# Aldedh domain-containing protein (ALDH6A1), Cavia porcellus [H0USZ7]

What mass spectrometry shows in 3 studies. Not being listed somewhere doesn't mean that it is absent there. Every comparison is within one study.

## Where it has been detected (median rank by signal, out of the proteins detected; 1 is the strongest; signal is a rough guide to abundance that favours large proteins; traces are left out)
• choroid | #370 of 6700 (1 study)
• sclera | #490 of 6100 (1 study)
• retina | #600 of 6600 (1 study)
• cochlea | #370 of 1300 (1 study)

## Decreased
• aortic constriction plus isoproterenol heart failure vs sham control [left ventricle free wall of guinea pig hearts]: 1.4-fold (n=4)